**STE2 – Pheromone alpha factor receptor, Saccharomyces cerevisiae**

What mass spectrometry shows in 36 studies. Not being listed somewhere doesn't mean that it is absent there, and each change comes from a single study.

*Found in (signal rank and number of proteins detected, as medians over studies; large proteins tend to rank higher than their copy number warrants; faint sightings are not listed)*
  cultured cells; #1400 of 3800 (26 studies, middle half 1000 to 1800)

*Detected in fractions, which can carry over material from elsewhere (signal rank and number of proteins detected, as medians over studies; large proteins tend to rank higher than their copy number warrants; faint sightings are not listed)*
  cultured cells, insoluble fraction; #480 of 3300 (1 study)
  cultured cells, 12,000 g pellet; #540 of 3600 (1 study)
  cultured cells, vacuolar membrane; #590 of 2600 (1 study)
  cultured cells, 24,000 g pellet; #810 of 3400 (1 study)
  cultured cells, 6,000 g pellet; #900 of 4000 (1 study)
  cultured cells, 1,000 g pellet; #1100 of 3900 (1 study)

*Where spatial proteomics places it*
  plasma membrane; yeast cells

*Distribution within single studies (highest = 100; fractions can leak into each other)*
  fractions of cultured cells: carbonate-washed membranes 100, ER membranes, Rtn1 immunoisolation 79, crude membranes 42, whole 18
  fractions of cultured cells: 12,000 g pellet 100, 6,000 g pellet 67, 1,000 g pellet 66, 24,000 g pellet 58, down to cytosol 2

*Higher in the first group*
  30 min recovery vs YPE growth, wild type, in Saccharomyces cerevisiae cells: 3.3× (n=3)
  2 h recovery vs YPE growth, wild type, in Saccharomyces cerevisiae cells: 5.4× (n=3)
  pho81 deletion vs wild type, both under phosphate starvation, in Saccharomyces cerevisiae W303-derived yeast cells: 3.6× (n=3)
  atg13 pho81 double deletion vs wild type, both under phosphate starvation, in Saccharomyces cerevisiae W303-derived yeast cells: 3.9× (n=3)
  antimycin A vs no antimycin A, 20 h glucose starvation, in haploid Saccharomyces cerevisiae cells grown in SCD medium: 2.1× (n=4)

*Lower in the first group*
  tunicamycin (4 h) vs untreated, in wild-type Saccharomyces cerevisiae cells grown in SCD medium: quantified only in WT untreated (n=4)
  rpn4 deletion vs wild type, both untreated, in wild-type Saccharomyces cerevisiae cells grown in SCD medium: 2.3× (n=4)
  Zeocin vs untreated, in wild-type cells, in chromatin fraction of alpha-factor G1-arrested Saccharomyces cerevisiae cells: 3.2× (n=3)
  Zeocin vs untreated, in arp8 deletion cells, in whole-cell extract of alpha-factor G1-arrested Saccharomyces cerevisiae cells: 2.1× (n=3)
  PAN3 deletion vs wild type, in Saccharomyces cerevisiae cells: 1.9× (n=4)
  41°C for 4 h vs 25°C, in wild-type, in Saccharomyces cerevisiae BY4741 cells grown in YPD: 15× (n=3)
  2 h glycerol at 37°C vs glucose, wild type, in Saccharomyces cerevisiae BY4741 cells: 3.4× (n=4)
  8 mM DTT (2 h) vs untreated, in whole-cell homogenate of Saccharomyces cerevisiae (strain SSY122) cells grown in SCD medium: 1.9× (n=3)
  2 ug/ml tunicamycin (3 h) vs untreated, in whole-cell homogenate of Saccharomyces cerevisiae (strain SSY122) cells grown in SCD medium: quantified only in untreated (n=3)
  FAS2 promoter and 5' UTR swap vs wild type, in baker's yeast cells: 1.5× (n=4)
  glucose starvation in SC medium for 20 h vs exponential growth in glucose medium, in haploid Saccharomyces cerevisiae cells grown in SCD medium: 2.7× (n=4)
  prior heat shock vs no heat shock, 1 h glucose starvation, in haploid Saccharomyces cerevisiae cells grown in SCD medium: 2.4× (n=4)
  prior heat shock vs no heat shock, 20 h glucose starvation, in haploid Saccharomyces cerevisiae cells grown in SCD medium: 3.9× (n=4)
  prior heat shock vs no heat shock, 1 h glucose starvation with antimycin A, in haploid Saccharomyces cerevisiae cells grown in SCD medium: 3.1× (n=4)
  prior heat shock vs no heat shock, 20 h glucose starvation with antimycin A, in haploid Saccharomyces cerevisiae cells grown in SCD medium: 2.8× (n=4)
  37 °C vs 23 °C in wild type, in mitochondria isolated from Saccharomyces cerevisiae YPH499 cells: 5.3× (n=4)

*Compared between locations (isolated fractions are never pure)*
  Elo3-isolated ER membranes vs whole cell lysate, in Saccharomyces cerevisiae cells expressing Elo3 bait grown in SCD complete medium: 10× higher (n=3)
  Rtn1-isolated ER membranes vs whole cell lysate, in Saccharomyces cerevisiae cells expressing Rtn1 bait grown in SCD complete medium: 12× higher (n=3)

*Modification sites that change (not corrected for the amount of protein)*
  S315 phosphorylation (D6VTK4): nocodazole mitotic arrest (90 min) vs early S-phase (30 min) after release from G1, in W303 Saccharomyces cerevisiae cells synchronized in G1 with alpha factor and released: 1.6× lower (n=3)
  S326 phosphorylation (D6VTK4): starvation vs exponential growth, in Saccharomyces cerevisiae BY4741 cells: quantified only in Exponential (n=2)
  S366 phosphorylation (D6VTK4): rim15 deletion vs wild type, both treated with rapamycin for 1 h, in Saccharomyces cerevisiae cells grown in synthetic dextrose complete medium: 3.4× lower (n=3)
  S385 phosphorylation (D6VTK4): heat shock vs exponential growth, both untreated, in Saccharomyces cerevisiae cells grown in SD medium: 2.1× lower (n=3)
  S385 phosphorylation (D6VTK4): starvation vs exponential growth, in Saccharomyces cerevisiae BY4741 cells: quantified only in Exponential (n=2)
  S398 phosphorylation (D6VTK4): rim15 deletion vs wild type, both treated with rapamycin for 1 h, in Saccharomyces cerevisiae cells grown in synthetic dextrose complete medium: 3.7× lower (n=3)
  T329 phosphorylation (D6VTK4): rim15 deletion vs wild type, both treated with rapamycin for 1 h, in Saccharomyces cerevisiae cells grown in synthetic dextrose complete medium: 2.4× lower (n=3)
  T329 phosphorylation (D6VTK4): starvation vs exponential growth, in Saccharomyces cerevisiae BY4741 cells: quantified only in Exponential (n=2)
  T382 phosphorylation (D6VTK4): starvation vs exponential growth, in Saccharomyces cerevisiae BY4741 cells: quantified only in Exponential (n=2)
  T384 phosphorylation (D6VTK4): heat shock vs exponential growth, both untreated, in Saccharomyces cerevisiae cells grown in SD medium: 2.3× lower (n=3)
  T411 and/or T414 phosphorylation (D6VTK4): starvation vs exponential growth, in Saccharomyces cerevisiae BY4741 cells: quantified only in Exponential (n=2)